# Paired-Ig-like receptor A2 (Pira2) in Mus musculus

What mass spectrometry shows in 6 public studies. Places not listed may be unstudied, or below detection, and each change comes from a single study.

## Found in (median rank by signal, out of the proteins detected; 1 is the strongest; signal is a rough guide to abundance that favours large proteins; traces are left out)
osteoclasts  #1800 of 3400 (1 study)
bone marrow monocytes  #2200 of 4100 (1 study)
splenic red pulp macrophages  #3000 of 6400 (1 study)
bone marrow inflammatory monocytes  #3700 of 6700 (1 study)
AML cells  #3500 of 5600 (1 study)

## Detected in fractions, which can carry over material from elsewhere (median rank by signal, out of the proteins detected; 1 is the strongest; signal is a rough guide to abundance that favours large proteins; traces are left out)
M1 myeloid leukemia cells, cell surface  #270 of 990 (1 study)

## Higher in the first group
cultured primary mouse mast cells | IgE and IL-33 vs untreated | 1.7× (n=4)

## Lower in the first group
cultured primary mouse mast cells | IgE and IL-4 vs untreated | 2.5× (n=4)